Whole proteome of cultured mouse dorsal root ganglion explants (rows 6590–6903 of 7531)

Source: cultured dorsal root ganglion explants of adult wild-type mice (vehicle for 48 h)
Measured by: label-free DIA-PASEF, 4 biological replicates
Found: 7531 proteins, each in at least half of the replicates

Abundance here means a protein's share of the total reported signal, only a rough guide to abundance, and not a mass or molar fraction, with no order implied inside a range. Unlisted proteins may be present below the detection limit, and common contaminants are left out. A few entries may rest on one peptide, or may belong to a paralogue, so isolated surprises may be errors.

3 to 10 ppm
L-aminoadipate-semialdehyde dehydrogenase-phosphopantetheinyl transferase (Aasdhppt); ATP-dependent translocase ABCB1 (Abcb1b); Alpha/beta hydrolase domain-containing protein 17C (Abhd17c); Angiotensin-converting enzyme (Ace); Actin-related protein 5 (Actr5); Actin-related protein 8 (Actr8); Disintegrin and metalloproteinase domain-containing protein 28 (Adam28); ADAMTS-like protein 4 (Adamtsl4); Arf-GAP with dual PH domain-containing protein 2 (Adap2); Adenylate cyclase type 5 (Adcy5); Afamin (Afm); Alkylglycerol monooxygenase (Agmo); Jouberin (Ahi1); Aldehyde dehydrogenase, cytosolic 1 (Aldh1a7); Protein AMN1 homolog (Amn1); Anaphase-promoting complex subunit 10 (Anapc10); Ankyrin repeat domain-containing protein 27 (Ankrd27); Ankyrin repeat domain-containing protein 49 (Ankrd49); Rho GTPase-activating protein 42 (Arhgap42); ADP-ribosylation factor-like protein 10 (Arl10); ADP-ribosylation factor-like protein 6-interacting protein 4 (Arl6ip4); Armadillo-like helical domain-containing protein 4 (Armh4); Cyclic AMP-dependent transcription factor ATF-7 (Atf7); Autophagy-related protein 13 (Atg13); Sarcoplasmic/endoplasmic reticulum calcium ATPase 3 (Atp2a3); Ataxin-3 (Atxn3); UDP-GlcNAc:betaGal beta-1,3-N-acetylglucosaminyltransferase 8 (B3gnt8); B9 domain-containing protein 2 (B9d2).
BBSome complex member BBS1 (Bbs1); Ribosome biogenesis protein BRX1 homolog (Brix1); Calcium-binding protein 1 (Cabp1); Voltage-dependent calcium channel subunit alpha-2/delta-3 (Cacna2d3); Calcitonin gene-related peptide type 1 receptor (Calcrl); Carnosine synthase 1 (Carns1); N-acetylneuraminate (7)9-O-acetyltransferase (Casd1); Cytosolic arginine sensor for mTORC1 subunit 2 (Castor2); G1/S-specific cyclin-D1 (Ccnd1); Cyclin-D1-binding protein 1 (Ccndbp1); Cyclin-T2 (Ccnt2); Cyclin-dependent kinase 1 (Cdk1); Cyclin-dependent kinase 4 inhibitor D (Cdkn2d); Cell adhesion molecule CEACAM1 (Ceacam1); Centrosomal protein of 131 kDa (Cep131); Centrosomal protein of 295 kDa (Cep295); Cilia- and flagella-associated protein 300 (Cfap300); Carbohydrate sulfotransferase 14 (Chst14); Inhibitor of nuclear factor kappa-B kinase subunit alpha (Chuk); Cytosolic iron-sulfur assembly component 2A (Ciao2a); Cochlin (Coch); CREB-regulated transcription coactivator 2 (Crtc2); Diacylglycerol lipase-alpha (Dagla); Diacylglycerol lipase-beta (Daglb); L-xylulose reductase (Dcxr); Dehydrogenase/reductase SDR family member 13 (Dhrs13); DnaJ homolog subfamily B member 9 (Dnajb9); 2-(3-amino-3-carboxypropyl)histidine synthase subunit 1 (Dph1).
Receptor-binding cancer antigen expressed on SiSo cells (Ebag9); Endothelin receptor type B (Ednrb); E3 SUMO-protein ligase EGR2 (Egr2); Very long chain fatty acid elongase 4 (Elovl4); BRCA2-interacting transcriptional repressor EMSY (Emsy); Ephrin type-B receptor 4 (Ephb4); Epidermal growth factor receptor kinase substrate 8-like protein 2 (Eps8l2); DNA repair endonuclease XPF (Ercc4); Failed axon connections homolog (Faxc); F-box/WD repeat-containing protein 8 (Fbxw8); F-BAR and double SH3 domains protein 1 (Fchsd1); Protein fem-1 homolog A-A (Fem1aa); Formin-binding protein 4 (Fnbp4); FERM domain-containing protein 3 (Frmd3); FERM and PDZ domain-containing protein 1 (Frmpd1); Secreted frizzled-related protein 3 (Frzb); pre-rRNA 2'-O-ribose RNA methyltransferase FTSJ3 (Ftsj3); FXYD domain-containing ion transport regulator 6 (Fxyd6); FYN-binding protein 1 (Fyb1); Frizzled-1 (Fzd1); Frizzled-2 (Fzd2); Polypeptide N-acetylgalactosaminyltransferase 3 (Galnt3); GAS2-like protein 1 (Gas2l1); Guanylate-binding protein 5 (Gbp5); Ganglioside-induced differentiation-associated protein 2 (Gdap2); mRNA export factor GLE1 (Gle1); Glycerate kinase (Glyctk); Guanine nucleotide-binding protein G(I)/G(S)/G(T) subunit beta-3 (Gnb3).
Glycosylphosphatidylinositol-anchored high density lipoprotein-binding protein 1 (Gpihbp1); G-protein coupled receptor 151 protein (Gpr151); G-protein coupled receptor-associated sorting protein 2 (Gprasp2); Glutamate receptor 4 (Gria4); G protein-coupled receptor kinase 4 (Grk4); 5-taurinomethyluridine-[tRNA] synthase subunit GTPB3, mitochondrial (Gtpbp3); Class II histocompatibility antigen, M beta 1 chain (H2-DMb1); H2-Eb1; Potassium/sodium hyperpolarization-activated cyclic nucleotide-gated channel 3 (Hcn3); HEAT repeat-containing protein 5A (Heatr5a); Homocysteine-responsive endoplasmic reticulum-resident ubiquitin-like domain member 1 protein (Herpud1); Protein HGH1 homolog (Hgh1); Hexokinase-3 (Hk3); Neuron-specific calcium-binding protein hippocalcin (Hpca); BLOC-2 complex member HPS3 (Hps3); BLOC-2 complex member HPS5 (Hps5); BLOC-2 complex member HPS6 (Hps6); Histidine-rich glycoprotein (Hrg); Interferon-induced protein with tetratricopeptide repeats 2 (Ifit2); Intraflagellar transport protein 27 homolog (Ift27); Interleukin-10 receptor subunit beta (Il10rb); Interleukin-1 receptor antagonist protein (Il1rn); Interleukin-34 (Il34); Phosphatidylinositol 4,5-bisphosphate 5-phosphatase A (Inpp5j); Integrator complex subunit 2 (Ints2); Integrator complex subunit 5 (Ints5); Integrin alpha-IIb (Itga2b); Probable JmjC domain-containing histone demethylation protein 2C (Jmjd1c).
Bifunctional arginine demethylase and lysyl-hydroxylase JMJD6 (Jmjd6); Calcium-activated potassium channel subunit alpha-1 (Kcnma1); BTB/POZ domain-containing protein KCTD2 (Kctd2); Lysine-specific demethylase 2A (Kdm2a); Ketohexokinase (Khk); Protein KRI1 homolog (Kri1); Kinase suppressor of Ras 1 (Ksr1); Protein KTI12 homolog (Kti12); EKC/KEOPS complex subunit Lage3 (Lage3); Layilin (Layn); LIM domain-binding protein 2 (Ldb2); LIM domain-binding protein 3 (Ldb3); Leucine-rich repeat-containing G-protein coupled receptor 4 (Lgr4); LIM domain kinase 2 (Limk2); LIM and cysteine-rich domains protein 1 (Lmcd1); Leucine-rich repeat-containing protein 41 (Lrrc41); Leucine-rich repeat-containing protein 75A (Lrrc75a); Leucine-rich repeat serine/threonine-protein kinase 2 (Lrrk2); Leucine-rich repeat neuronal protein 3 (Lrrn3); Latent-transforming growth factor beta-binding protein 3 (Ltbp3); Complex III assembly factor LYRM7 (Lyrm7); Mitochondrial assembly of ribosomal large subunit protein 1 (Malsu1); Mitogen-activated protein kinase kinase kinase 7 (Map3k7); Mitogen-activated protein kinase kinase kinase kinase 2 (Map4k2); MAU2 chromatid cohesion factor homolog (Mau2); Guanine nucleotide exchange factor DBS (Mcf2l); Multiple coagulation factor deficiency protein 2 homolog (Mcfd2); DNA replication licensing factor MCM4 (Mcm4).
Mini-chromosome maintenance complex-binding protein (Mcmbp); Mediator of RNA polymerase II transcription subunit 16 (Med16); Mediator of RNA polymerase II transcription subunit 23 (Med23); Mediator of RNA polymerase II transcription subunit 24 (Med24); Mediator of RNA polymerase II transcription subunit 4 (Med4); Myocyte-specific enhancer factor 2A (Mef2a); Monocyte to macrophage differentiation factor 2 (Mmd2); CDK-activating kinase assembly factor MAT1 (Mnat1); MORC family CW-type zinc finger protein 3 (Morc3); M-phase phosphoprotein 8 (Mphosph8); Mas-related G-protein coupled receptor member E (Mrgpre); Myotubularin-related protein 12 (Mtmr12); Microsomal triglyceride transfer protein large subunit (Mttp); Musculoskeletal embryonic nuclear protein 1 (Mustn1); Myosin-1 (Myh1); Myosin-4 (Myh4); Myosin light chain 6B (Myl6b); Nuclear prelamin A recognition factor (Narf); Probable N-acetyltransferase 14 (Nat14); Serine/threonine-protein kinase Nek3 (Nek3); Nuclear transcription factor Y subunit beta (Nfyb); Ephexin-1 (Ngef); Nicolin-1 (Nicn1); 60S ribosome subunit biogenesis protein NIP7 homolog (Nip7); Nucleolar protein 14 (Nop14); Neurogenic locus notch homolog protein 2 (Notch2); Nuclear receptor 2C2-associated protein (Nr2c2ap); Death domain-containing membrane protein NRADD (Nradd).
Nrxn3; Non-structural maintenance of chromosomes element 3 homolog (Nsmce3); tRNA (cytosine(72)-C(5))-methyltransferase NSUN6 (Nsun6); Cancer-related nucleoside-triphosphatase homolog (Ntpcr); NACHT and WD repeat domain-containing protein 2 (Nwd2); NTF2-related export protein 2 (Nxt2); Calcium release-activated calcium channel protein 1 (Orai1); Bifunctional 3'-phosphoadenosine 5'-phosphosulfate synthase 2 (Papss2); PRKC apoptosis WT1 regulator protein (Pawr); 3',5'-cyclic-AMP phosphodiesterase 4A (Pde4a); Peroxisomal ATPase PEX1 (Pex1); PiggyBac transposable element-derived protein 5 (Pgbd5); Polyhomeotic-like protein 2 (Phc2); PHD and RING finger domain-containing protein 1 (Phrf1); N-acetylglucosaminyl-phosphatidylinositol de-N-acetylase (Pigl); N-fatty-acyl-amino acid synthase/hydrolase PM20D1 (Pm20d1); Patatin-like phospholipase domain-containing protein 7 (Pnpla7); DNA-directed RNA polymerase III subunit RPC4 (Polr3d); DNA-directed RNA polymerase III subunit RPC7 (Polr3g); Phosphopantothenoylcysteine decarboxylase (Ppcdc); Protein phosphatase 1 regulatory subunit 3E (Ppp1r3e); Serine/threonine-protein phosphatase 2A 55 kDa regulatory subunit B beta isoform (Ppp2r2b); Serine/threonine-protein phosphatase 4 regulatory subunit 3B (Ppp4r3b); Inactive tyrosine-protein kinase PRAG1 (Prag1); DNA-dependent protein kinase catalytic subunit (Prkdc); Mitochondrial ribonuclease P catalytic subunit (Prorp); Pre-mRNA-processing factor 40 homolog B (Prpf40b); PSME3-interacting protein (Psme3ip1).
Proteasome assembly chaperone 4 (Psmg4); Pentatricopeptide repeat-containing protein 1, mitochondrial (Ptcd1); Pentraxin-related protein PTX3 (Ptx3); Pseudouridylate synthase PUS7L (Pus7l); Pyridine nucleotide-disulfide oxidoreductase domain-containing protein 1 (Pyroxd1); R3H and coiled-coil domain-containing protein 1 (R3hcc1); Rab-3A-interacting protein (Rab3ip); Ras GTPase-activating protein 4 (Rasa4); Retinoblastoma-like protein 2 (Rbl2); Probable RNA-binding protein 19 (Rbm19); RNA-binding protein 7 (Rbm7); RNA-binding protein with multiple splicing (Rbpms); Roquin-1 (Rc3h1); Roquin-2 (Rc3h2); RCC1 and BTB domain-containing protein 2 (Rcbtb2); RNA 3'-terminal phosphate cyclase-like protein (Rcl1); RNA exonuclease 4 (Rexo4); Replication factor C subunit 1 (Rfc1); 2-5A-dependent ribonuclease (Rnasel); E3 ubiquitin-protein ligase RING2 (Rnf2); E3 ubiquitin-protein ligase Rnf220 (Rnf220); Tyrosine-protein kinase transmembrane receptor ROR2 (Ror2); Ribosomal protein S6 kinase delta-1 (Rps6kc1); Arginine/serine-rich protein 1 (Rsrp1); Replication termination factor 2 (Rtf2); Reticulon-4 receptor-like 2 (Rtn4rl2); SAM and SH3 domain-containing protein 1 (Sash1); Splicing factor, arginine/serine-rich 19 (Scaf1).
Sodium channel modifier 1 (Scnm1); Protein SDA1 homolog (Sdad1); SEC14-like protein 1 (Sec14l1); Selenocysteine insertion sequence-binding protein 2-like (Secisbp2l); Selenoprotein P (Selenop); Selenoprotein S (Selenos); Plasminogen activator inhibitor 2, macrophage (Serpinb2); SH3 and multiple ankyrin repeat domains protein 3 (Shank3); SHC-transforming protein 2 (Shc2); Mitochondrial 2-oxodicarboxylate carrier (Slc25a21); Solute carrier family 25 member 36 (Slc25a36); Mitochondrial glycine transporter (Slc25a38); Proton myo-inositol cotransporter (Slc2a13); High affinity copper uptake protein 1 (Slc31a1); Proton-coupled amino acid transporter 2 (Slc36a2); Neutral amino acid transporter 9 (Slc38a9); Electroneutral sodium bicarbonate exchanger 1 (Slc4a8); Solute carrier family 66 member 3 (Slc66a3); SLIT and NTRK-like protein 2 (Slitrk2); Mothers against decapentaplegic homolog 5 (Smad5); Structural maintenance of chromosomes protein 2 (Smc2); Small integral membrane protein 8 (Smim8); Single-strand selective monofunctional uracil DNA glycosylase (Smug1); Histone-lysine N-methyltransferase SMYD3 (Smyd3); SNF-related serine/threonine-protein kinase (Snrk); VPS10 domain-containing receptor SorCS1 (Sorcs1); Sprouty-related, EVH1 domain-containing protein 1 (Spred1); S1 RNA-binding domain-containing protein 1 (Srbd1).
Sterol regulatory element-binding protein 2 (Srebf2); CMP-N-acetylneuraminate-beta-galactosamide-alpha-2,3-sialyltransferase 2 (St3gal2); Suppressor of tumorigenicity 7 protein-like (St7l); Alpha-N-acetylneuraminide alpha-2,8-sialyltransferase (St8sia1); Steroidogenic acute regulatory protein, mitochondrial (Star); StAR-related lipid transfer protein 7, mitochondrial (Stard7); Serine/threonine-protein kinase STK11 (Stk11); Synaptotagmin-7 (Syt7); TGF-beta-activated kinase 1 and MAP3K7-binding protein 3 (Tab3); TBC1 domain family member 20 (Tbc1d20); T-cell activation inhibitor, mitochondrial (TCAIM); Transcription factor 20 (Tcf20); Tyrosyl-DNA phosphodiesterase 2 (Tdp2); Transcriptional enhancer factor TEF-1 (Tead1); Teneurin-2 (Tenm2); Telomeric repeat-binding factor 2 (Terf2); Transcription factor EB (Tfeb); Transforming growth factor beta-1-induced transcript 1 protein (Tgfb1i1); Thrombospondin-3 (Thbs3); THO complex subunit 7 homolog (Thoc7); Transmembrane and coiled-coil domains protein 2 (Tmcc2); Transmembrane protein 100 (Tmem100); Transmembrane protein 127 (Tmem127); Transmembrane protein 176A (Tmem176a); Transmembrane protein 176B (Tmem176b); Transmembrane protein 237 (Tmem237); Transmembrane protein 255A (Tmem255a); Apoptosis-stimulating of p53 protein 2 (Tp53bp2).
E3 ubiquitin-protein ligase TRIM35 (Trim35); tRNA dimethylallyltransferase (Trit1); tRNA (adenine(58)-N(1))-methyltransferase catalytic subunit TRMT61A (Trmt61a); Hamartin (Tsc1); Tetraspanin-2 (Tspan2); Tetratricopeptide repeat protein 12 (Ttc12); Tetratricopeptide repeat protein 9C (Ttc9c); TELO2-interacting protein 1 homolog (Tti1); Tumor suppressor candidate 2 (Tusc2); Thioredoxin-interacting protein (Txnip); E3 ubiquitin-protein ligase UHRF2 (Uhrf2); Protein unc-13 homolog A (Unc13a); Nucleolar pre-ribosomal-associated protein 1 (Urb1); Ubiquitin carboxyl-terminal hydrolase 33 (Usp33); U3 small nucleolar RNA-associated protein 14 homolog A (Utp14a); Vasorin (Vasn); Very low-density lipoprotein receptor (Vldlr); Serine/threonine-protein kinase VRK3 (Vrk3); WD repeat-containing protein 3 (Wdr3); WD repeat-containing protein 75 (Wdr75); Protein Wiz (Wiz); E3 ubiquitin-protein ligase XIAP (Xiap); Xpr1; Transcriptional repressor protein YY1 (Yy1); Zinc finger CCCH domain-containing protein 13 (Zc3h13); Zinc finger CCCH domain-containing protein 4 (Zc3h4); Zinc finger CCHC domain-containing protein 8 (Zcchc8); Palmitoyltransferase ZDHHC5 (Zdhhc5).
Zinc finger protein 57 (Zfp57); Zinc finger FYVE domain-containing protein 26 (Zfyve26); Zinc finger protein 219 (Znf219); Zinc finger protein 428 (Znf428); Zinc finger protein 687 (Znf687); Protein ZNRD2 (Znrd2).